Macaca mulatta Syntaxin-1A (STX1A) [A0A1D5QEM1]

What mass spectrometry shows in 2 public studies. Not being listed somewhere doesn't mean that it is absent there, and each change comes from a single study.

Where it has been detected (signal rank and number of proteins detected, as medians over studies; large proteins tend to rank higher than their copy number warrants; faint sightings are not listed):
* frontal pole	rank 78 of 6000 (1 study)
* superior temporal gyrus	rank 100 of 6000 (1 study)
* supramarginal gyrus	rank 140 of 6200 (1 study)
* dorsolateral prefrontal cortex	rank 58 of 1100 (1 study)
* entorhinal cortex	rank 120 of 1300 (1 study)
* hypothalamus	rank 250 of 6100 (1 study)
* hippocampus	rank 260 of 5800 (1 study)
* primary visual cortex	rank 240 of 1200 (1 study)
* pituitary gland	rank 2100 of 7200 (1 study)